Proteins of whole mouse lung from saline-treated and Acinetobacter baumannii-infected mice (1 to 418 of 5021)

Mice received either saline or the Gram-negative hospital pathogen Acinetobacter baumannii (strain ATCC 19606) into the nose, and their whole lungs were collected six hours later, before the bacteria are cleared. Lungs from three mice were pooled per sample, and control and infected lungs are combined here to describe the lung proteome as a whole.

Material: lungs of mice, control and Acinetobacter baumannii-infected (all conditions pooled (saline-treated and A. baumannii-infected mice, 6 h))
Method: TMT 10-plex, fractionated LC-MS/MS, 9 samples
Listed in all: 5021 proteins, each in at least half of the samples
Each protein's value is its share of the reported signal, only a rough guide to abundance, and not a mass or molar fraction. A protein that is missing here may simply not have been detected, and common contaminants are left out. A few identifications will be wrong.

1. Ahnak [E9Q616]	1.2%
2. Alb [P07724]	0.91%
3. Hbb-bs [A8DUK4]	0.63%
4. Myh9 [Q8VDD5]	0.62%
5. Actg1 [P63260]	0.62%
6. Plec [Q9QXS1]	0.57%
7. Sptan1 [P16546]	0.53%
8. Sptbn1 [Q62261]	0.52%
9. Tln1 [P26039]	0.49%
10. Flna [Q8BTM8]	0.46%
11. Macf1 [Q9QXZ0]	0.43%
12. Dync1h1 [Q9JHU4]	0.4%
13. Vim [P20152]	0.38%
14. Hspg2 [Q05793]	0.35%
15. Tf [Q921I1]	0.35%
16. Vcl [Q64727]	0.35%
17. Msn [P26041]	0.34%
18. Myh10 [Q61879]	0.29%
19. Myh14 [Q6URW6]	0.29%
20. Iqgap1 [Q9JKF1]	0.26%
21. Myh11 [O08638]	0.25%
22. Col6a3 [E9PWQ3]	0.25%
23. Tubb4b [P68372]	0.24%
24. C3 [P01027]	0.23%
25. Cbr2 [P08074]	0.23%
26. Hba [P01942]	0.22%
27. Hspa8 [P63017]	0.22%
28. Prdx6 [O08709]	0.22%
29. Lcp1 [Q61233]	0.22%
30. H4c1 [P62806]	0.22%
31. Actn4 [Q1A602]	0.21%
32. Selenbp1/Selenbp2 [P17563]	0.2%
33. Mapre1 [Q61166]	0.2%
34. Cltc [Q68FD5]	0.19%
35. Fasn [P19096]	0.19%
36. Gstm1 [P10649]	0.19%
37. Hspa5 [P20029]	0.19%
38. Anxa6 [Q99JX6]	0.19%
39. Lamb2 [Q61292]	0.18%
40. Fbn1 [Q61554]	0.18%
41. Tuba1a/Tuba3a [P68369]	0.18%
42. Hsp90b1 [P08113]	0.18%
43. Hsp90aa1 [P07901]	0.17%
44. Ces1d [Q8VCT4]	0.17%
45. Utrn [E9Q6R7]	0.17%
46. Aldh1a1 [P24549]	0.17%
47. Lama5 [Q61001]	0.17%
48. Myof [Q69ZN7]	0.16%
49. Pkm [P52480]	0.16%
50. Lama3 [Q61789]	0.16%
51. Inmt [P40936]	0.16%
52. Dpysl2 [O08553]	0.16%
53. Lamc1 [P02468]	0.16%
54. Eef2 [P58252]	0.16%
55. Lmna [P48678]	0.16%
56. Ctnna1 [P26231]	0.16%
57. Flnb [Q80X90]	0.16%
58. Lamb1 [P02469]	0.15%
59. Pc [Q05920]	0.15%
60. Limch1 [Q3UH68]	0.15%
61. Sptb [P15508]	0.15%
62. Myo1c [Q9WTI7]	0.15%
63. Epb41l2 [O70318]	0.15%
64. Ltf [P08071]	0.15%
65. Lmo7 [B7ZN52]	0.14%
66. Atp2a2 [O55143]	0.14%
67. Tgm2 [P21981]	0.14%
68. Spta1 [P08032]	0.14%
69. Prx [E9QQ57]	0.14%
70. Rps27a/Ubc/Ubb [P62983]	0.14%
71. Eef1a1 [P10126]	0.14%
72. Lmnb1 [P14733]	0.14%
73. P4hb [P09103]	0.14%
74. Ppia [P17742]	0.14%
75. H2bc4/H2bc9/H2bc18/… [Q6ZWY9]	0.14%
76. Tns1 [E9Q0S6]	0.14%
77. Mylk [Q6PDN3]	0.14%
78. Pdia3 [P27773]	0.14%
79. Cavin1 [O54724]	0.13%
80. Vcp [Q01853]	0.13%
81. Gapdh [P16858]	0.13%
82. Ace [P09470]	0.13%
83. Krt8 [P11679]	0.13%
84. Ehd4 [Q9EQP2]	0.13%
85. Ap2b1 [Q9DBG3]	0.13%
86. Samhd1 [Q60710]	0.13%
87. Nid1 [P10493]	0.13%
88. Aldh2 [P47738]	0.13%
89. Myo1b [P46735]	0.13%
90. Fn1 [P11276]	0.12%
91. Tpm1 [A0A2R2Y2P8]	0.12%
92. Tpm3 [Q58E70]	0.12%
93. Pzp [Q61838]	0.12%
94. Tjp1 [P39447]	0.12%
95. Map4 [P27546]	0.12%
96. Lrp1 [Q91ZX7]	0.12%
97. Ehd2 [Q8BH64]	0.12%
98. Anxa2 [P07356]	0.12%
99. Pdcd6ip [Q9WU78]	0.12%
100. Hspa4 [Q61316]	0.11%
101. Hsp90ab1 [P11499]	0.11%
102. Mprip [Q5SWZ5]	0.11%
103. Lamb3 [Q61087]	0.11%
104. Lama2 [Q60675]	0.11%
105. Psme1 [P97371]	0.11%
106. Ywhaz [P63101]	0.11%
107. Vwf [Q8CIZ8]	0.11%
108. Fgb [Q8K0E8]	0.11%
109. Ywhae [P62259]	0.11%
110. Xdh [Q00519]	0.11%
111. Actn1 [A1BN54]	0.11%
112. Capzb [Q923G3]	0.11%
113. Ogdh [Q60597]	0.11%
114. Gsn [P13020]	0.11%
115. Acly [Q91V92]	0.11%
116. Aco2 [Q99KI0]	0.11%
117. Hnrnpu [Q8VEK3]	0.1%
118. Glud1 [P26443]	0.1%
119. Kif5b [Q61768]	0.1%
120. Rrbp1 [Q99PL5]	0.1%
121. Ager [Q62151]	0.1%
122. Cp [Q61147]	0.1%
123. Fermt2 [Q8CIB5]	0.1%
124. Pdia4 [P08003]	0.1%
125. Idh1 [O88844]	0.1%
126. Krt19 [P19001]	0.1%
127. Ehd1 [Q9WVK4]	0.1%
128. Ppl [Q9R269]	0.099%
129. Atp5f1b [P56480]	0.099%
130. Bcam [Q9R069]	0.098%
131. Stip1 [Q60864]	0.098%
132. Atp1a1 [Q8VDN2]	0.097%
133. Rock1 [P70335]	0.097%
134. Mdh2 [P08249]	0.097%
135. Tagln2 [Q9WVA4]	0.097%
136. Atp5f1a [Q03265]	0.097%
137. Tpr [F6ZDS4]	0.096%
138. Immt [Q8CAQ8]	0.096%
139. Ank1 [Q02357]	0.096%
140. Cct2 [P80314]	0.096%
141. Anxa3 [O35639]	0.095%
142. Tjp2 [Q9Z0U1]	0.095%
143. Ap2a1 [P17426]	0.094%
144. Tkt [P40142]	0.094%
145. Serpinb9 [O08797]	0.093%
146. Anxa5 [P48036]	0.093%
147. Por [P37040]	0.093%
148. Uba1 [Q02053]	0.091%
149. Sec14l3 [Q5SQ27]	0.091%
150. Enpep [P16406]	0.091%
151. Anxa1 [P10107]	0.091%
152. Npepps [Q11011]	0.09%
153. Anxa4 [P97429]	0.09%
154. Lta4h [P24527]	0.09%
155. Col4a2 [P08122]	0.09%
156. Cap1 [P40124]	0.09%
157. Serpina3k [P07759]	0.089%
158. Pakap [F7AA26]	0.088%
159. Dlat [Q8BMF4]	0.088%
160. Acadl [P51174]	0.088%
161. Mug1/Mug2 [P28665]	0.088%
162. Hnrnpa2b1 [O88569]	0.086%
163. Agrn [A2ASQ1]	0.086%
164. Ncl [P09405]	0.085%
165. Wars1 [P32921]	0.085%
166. Plg [P20918]	0.085%
167. Hnrnpul2 [Q00PI9]	0.085%
168. Col6a1 [Q04857]	0.085%
169. Prdx1 [P35700]	0.084%
170. Hnrnpm [Q9D0E1]	0.084%
171. Pabpc1 [P29341]	0.083%
172. Ilk [O55222]	0.083%
173. Myo1d [Q5SYD0]	0.083%
174. Numa1 [E9Q7G0]	0.083%
175. Col6a2 [Q02788]	0.083%
176. Fhl1 [P97447]	0.082%
177. Eno1 [P17182]	0.082%
178. Gstm2 [P15626]	0.081%
179. Cat [P24270]	0.081%
180. Pls3 [Q99K51]	0.08%
181. Hpx [Q91X72]	0.08%
182. Hmgb1 [P63158]	0.08%
183. Idh2 [P54071]	0.08%
184. Krt7 [Q9DCV7]	0.079%
185. Fmo2 [Q8K2I3]	0.079%
186. Itgb1 [P09055]	0.079%
187. Afdn [Q9QZQ1]	0.079%
188. Hspd1 [P63038]	0.079%
189. Eif3a [P23116]	0.079%
190. Gpi [P06745]	0.079%
191. Scn7a [B1AYL1]	0.078%
192. Cct8 [P42932]	0.078%
193. Tmsb4x [P20065]	0.077%
194. Fabp5 [Q05816]	0.077%
195. Clic5 [Q8BXK9]	0.077%
196. Hspa9 [P38647]	0.077%
197. Csrp1 [P97315]	0.077%
198. Myl6 [Q60605]	0.077%
199. Sod1 [P08228]	0.077%
200. Gnb2 [P62880]	0.076%
201. Akr1b1 [P45376]	0.076%
202. Snd1 [Q78PY7]	0.076%
203. Hdlbp [Q8VDJ3]	0.076%
204. Aldoa [P05064]	0.075%
205. Calr [P14211]	0.075%
206. Apoa1 [Q58EV2]	0.075%
207. Prep [Q9QUR6]	0.074%
208. Ppp2r1a [Q76MZ3]	0.074%
209. Myl12a [Q6ZWQ9]	0.074%
210. Top2b [Q64511]	0.074%
211. Lama4 [P97927]	0.073%
212. Des [P31001]	0.073%
213. Itga1 [Q3V3R4]	0.073%
214. Ddx5 [Q61656]	0.073%
215. Thbs1 [P35441]	0.073%
216. Cgn [P59242]	0.072%
217. Ap2a2 [P17427]	0.072%
218. Postn [A0A097BW18]	0.072%
219. Calm3/Calm2/Calm1 [P0DP28]	0.072%
220. Hadha [Q8BMS1]	0.072%
221. Nid2 [O88322]	0.071%
222. Canx [P35564]	0.071%
223. Eprs1 [Q8CGC7]	0.071%
224. Apoa4 [P06728]	0.071%
225. Tln2 [Q71LX4]	0.071%
226. Nebl [Q9DC07]	0.071%
227. Taldo1 [Q93092]	0.07%
228. Rab1a [P62821]	0.07%
229. Prkar2a [P12367]	0.07%
230. Slc25a4 [P48962]	0.07%
231. Fga [E9PV24]	0.07%
232. Anxa11 [P97384]	0.07%
233. Serpina1b/Serpina1e [P22599]	0.069%
234. Pgk1 [P09411]	0.069%
235. Tnks1bp1 [P58871]	0.069%
236. Nme2 [Q01768]	0.068%
237. Rpl5 [P47962]	0.068%
238. Septin7 [O55131]	0.068%
239. Lamc2 [Q61092]	0.067%
240. Gc [P21614]	0.067%
241. Got2 [P05202]	0.067%
242. Ctnnb1 [Q02248]	0.067%
243. Serpinb6b [O08804]	0.067%
244. Hp [Q61646]	0.066%
245. Copa [Q8CIE6]	0.066%
246. S100a9 [P31725]	0.066%
247. Cct4 [P80315]	0.066%
248. Mettl7a1 [Q5K4Q9]	0.066%
249. Psma1 [Q9R1P4]	0.066%
250. Scp2 [P32020]	0.066%
251. Hadhb [Q99JY0]	0.066%
252. Septin2 [P42208]	0.066%
253. Park7 [Q99LX0]	0.066%
254. Plvap [Q91VC4]	0.065%
255. Cyb5r3 [Q9DCN2]	0.065%
256. Swap70 [Q6A028]	0.065%
257. Cyp2f2 [P33267]	0.065%
258. Camk2d [Q6PHZ2]	0.065%
259. Smc1a [Q9CU62]	0.065%
260. Rock2 [P70336]	0.065%
261. Cct5 [P80316]	0.065%
262. Jup [Q02257]	0.064%
263. Serpinb6 [Q60854]	0.064%
264. Rdx [P26043]	0.064%
265. Mdh1 [P14152]	0.063%
266. Ctnnd1 [P30999]	0.063%
267. Sfpq [Q8VIJ6]	0.063%
268. Ldhb [P16125]	0.063%
269. Dctn1 [O08788]	0.063%
270. Niban2 [Q8R1F1]	0.063%
271. Cav1 [P49817]	0.063%
272. Myo6 [Q64331]	0.063%
273. Lims1 [E9QP62]	0.062%
274. Gnai2 [P08752]	0.062%
275. Gsta3 [P30115]	0.062%
276. H1-3 [P43277]	0.062%
277. Clip1 [Q922J3]	0.062%
278. Psmd2 [Q8VDM4]	0.062%
279. Rps3 [P62908]	0.062%
280. Cndp2 [Q9D1A2]	0.062%
281. Actc1/Acta1 [P68033]	0.062%
282. Wdr1 [O88342]	0.061%
283. Capn2 [O08529]	0.061%
284. Cct3 [P80318]	0.061%
285. Slc25a3 [Q8VEM8]	0.061%
286. Lima1 [Q9ERG0]	0.061%
287. Eea1 [Q8BL66]	0.061%
288. Eif4a1 [P60843]	0.061%
289. Nono [Q99K48]	0.061%
290. Hnrnph1 [O35737]	0.061%
291. Rai14 [Q9EP71]	0.061%
292. Rack1 [P68040]	0.061%
293. Pgam1 [Q9DBJ1]	0.06%
294. Actr3 [Q99JY9]	0.06%
295. Dhx9 [O70133]	0.06%
296. Khsrp [Q3U0V1]	0.06%
297. Rars1 [Q9D0I9]	0.06%
298. Arhgdia [Q99PT1]	0.059%
299. Acat1 [Q8QZT1]	0.059%
300. Fgg [Q8VCM7]	0.059%
301. Tmod3 [Q9JHJ0]	0.059%
302. Atic [Q9CWJ9]	0.059%
303. Ubr4 [A2AN08]	0.059%
304. Diaph1 [O08808]	0.059%
305. Mme [Q61391]	0.059%
306. Dsp [E9Q557]	0.058%
307. Emilin1 [Q99K41]	0.058%
308. Gimap4 [Q99JY3]	0.058%
309. Lpp [Q8BFW7]	0.058%
310. Mvp [Q9EQK5]	0.058%
311. Vwa5a [Q99KC8]	0.058%
312. Ctsd [P18242]	0.058%
313. Ces1c [P23953]	0.058%
314. Hsd11b1 [P50172]	0.058%
315. Srsf1 [Q6PDM2]	0.058%
316. Ephx1 [Q9D379]	0.058%
317. Cfl1 [P18760]	0.058%
318. Mthfd1 [Q922D8]	0.058%
319. Fmo1 [P50285]	0.058%
320. Alcam [Q61490]	0.058%
321. Ywhah [P68510]	0.057%
322. Hbat1 [A8DUV1]	0.057%
323. Serpinh1 [P19324]	0.057%
324. Tmpo [Q61033]	0.057%
325. Cnn2 [Q08093]	0.057%
326. Kpnb1 [P70168]	0.057%
327. Lasp1 [Q61792]	0.057%
328. Carmil1 [Q6EDY6]	0.057%
329. Atp2a3 [Q64518]	0.057%
330. Cdc42bpb [Q7TT50]	0.057%
331. Ckap5 [A2AGT5]	0.057%
332. Pcbp1 [P60335]	0.057%
333. Rpn1 [Q91YQ5]	0.056%
334. Uso1 [Q9Z1Z0]	0.056%
335. Ahcy [P50247]	0.056%
336. Chil3 [O35744]	0.056%
337. Hnrnpk [P61979]	0.056%
338. Tpm4 [Q6IRU2]	0.056%
339. Cdh5 [P55284]	0.056%
340. Cavin2 [Q63918]	0.056%
341. Ppp1r12a [Q9DBR7]	0.056%
342. Prpf8 [Q99PV0]	0.056%
343. Gcn1 [E9PVA8]	0.056%
344. Myl4 [P09541]	0.056%
345. Hsd17b4 [P51660]	0.055%
346. Dars1 [Q922B2]	0.055%
347. Myo18a [Q9JMH9]	0.055%
348. Cct7 [P80313]	0.055%
349. Itsn2 [Q9Z0R6]	0.055%
350. Gdi2 [Q61598]	0.055%
351. Snx6 [Q6P8X1]	0.055%
352. Gpx1 [P11352]	0.055%
353. Cald1 [Q8VCQ8]	0.055%
354. Lmnb2 [P21619]	0.055%
355. Gucy1b1 [O54865]	0.054%
356. Uggt1 [Q6P5E4]	0.054%
357. Glod4 [Q9CPV4]	0.054%
358. Psmc2 [P46471]	0.054%
359. Tpm2 [P58774]	0.054%
360. Acaca [Q5SWU9]	0.054%
361. Tagln [P37804]	0.054%
362. Arcn1 [Q5XJY5]	0.054%
363. Npnt [Q91V88]	0.054%
364. Gdi1 [P50396]	0.054%
365. Hspa1a/Hspa1b [Q61696]	0.054%
366. Atp2b1 [G5E829]	0.054%
367. Ndufs1 [Q91VD9]	0.054%
368. Rbmxl1 [Q91VM5]	0.054%
369. Ezr [P26040]	0.054%
370. Esyt1 [Q3U7R1]	0.053%
371. Etfa [Q99LC5]	0.053%
372. Atp8a1 [P70704]	0.053%
373. Xpo1 [Q6P5F9]	0.053%
374. Lrpprc [Q6PB66]	0.053%
375. Vps13c [Q8BX70]	0.053%
376. Ranbp2 [Q9ERU9]	0.053%
377. St13 [Q99L47]	0.053%
378. Kank2 [Q8BX02]	0.053%
379. Ngp [O08692]	0.053%
380. Abcd3 [P55096]	0.053%
381. Bpifb9a [Q80XI7]	0.053%
382. Cyp2b10 [P12791]	0.053%
383. Rps2 [P25444]	0.053%
384. Hnrnpd [Q60668]	0.053%
385. Sri [Q6P069]	0.053%
386. Sf3b1 [Q99NB9]	0.052%
387. Evpl [Q9D952]	0.052%
388. Hspa12b [Q9CZJ2]	0.052%
389. Slk [O54988]	0.052%
390. Patj [Q63ZW7]	0.052%
391. Ptgis [O35074]	0.052%
392. Fh [P97807]	0.052%
393. Svil [Q8K4L3]	0.052%
394. Rps3a [P97351]	0.051%
395. Pgm1 [Q9D0F9]	0.051%
396. Psmd1 [Q3TXS7]	0.051%
397. Nsf [P46460]	0.051%
398. Pecam1 [Q08481]	0.051%
399. G6pdx [Q00612]	0.051%
400. Slc25a5 [P51881]	0.051%
401. Sucla2 [Q9Z2I9]	0.05%
402. Tns2 [Q8CGB6]	0.05%
403. Psma6 [Q9QUM9]	0.05%
404. Arhgef12 [Q8R4H2]	0.05%
405. Ca2 [P00920]	0.05%
406. Ddx3x/D1Pas1 [Q62167]	0.05%
407. Lgals1 [P16045]	0.05%
408. Niban1 [Q3UW53]	0.05%
409. Akap5 [D3YVF0]	0.05%
410. Nnt [Q61941]	0.05%
411. Pacsin2 [Q9WVE8]	0.049%
412. Hip1 [Q8VD75]	0.049%
413. Npm1 [Q61937]	0.049%
414. Eml1 [Q05BC3]	0.049%
415. Fhod1 [Q6P9Q4]	0.049%
416. Cnn3 [Q9DAW9]	0.049%
417. Upf1 [Q9EPU0]	0.049%
418. Actr2 [P61161]	0.049%

Large cytoskeletal and scaffold proteins such as AHNAK, non-muscle myosins, spectrins, plectin, talin and filamin lead the list, alongside basement-membrane components like perlecan and laminins. Albumin, beta-globin, transferrin and complement C3 rank high because whole lung holds a great deal of blood. Carbonyl reductase 2, an enzyme typical of lung, and several detoxifying enzymes appear among the top entries. Values are each protein's share of the total measured signal, not absolute amounts. Each sample pools the lungs of three mice, so there are fewer samples than animals.